**LOC101253560, 20 kDa chaperonin, chloroplastic in Solanum lycopersicum**

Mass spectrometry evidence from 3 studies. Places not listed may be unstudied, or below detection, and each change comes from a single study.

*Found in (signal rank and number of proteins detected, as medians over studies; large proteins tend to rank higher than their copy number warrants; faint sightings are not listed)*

• leaf — #120 of 2100 (1 study)
• stamen — #560 of 2100 (1 study)

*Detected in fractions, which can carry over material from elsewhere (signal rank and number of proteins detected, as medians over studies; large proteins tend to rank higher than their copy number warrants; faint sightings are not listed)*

• phloem exudate — #160 of 1900 (1 study)